# Entpd6 (Ectonucleoside triphosphate diphosphohydrolase 6) in Rattus norvegicus

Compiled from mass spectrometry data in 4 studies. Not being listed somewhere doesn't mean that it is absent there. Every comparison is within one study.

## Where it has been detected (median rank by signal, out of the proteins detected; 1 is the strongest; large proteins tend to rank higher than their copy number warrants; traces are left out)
- frontal cortex — rank 3100 of 6700 (1 study)
- submandibular gland — rank 3200 of 4700 (1 study)
- neurointermediate lobe of pituitary — rank 4000 of 7400 (2 studies, 3500 to 4500)

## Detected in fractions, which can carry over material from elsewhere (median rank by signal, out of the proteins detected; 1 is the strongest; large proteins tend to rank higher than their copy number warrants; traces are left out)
- frontal cortex, synaptosomes — rank 1900 of 6700 (1 study)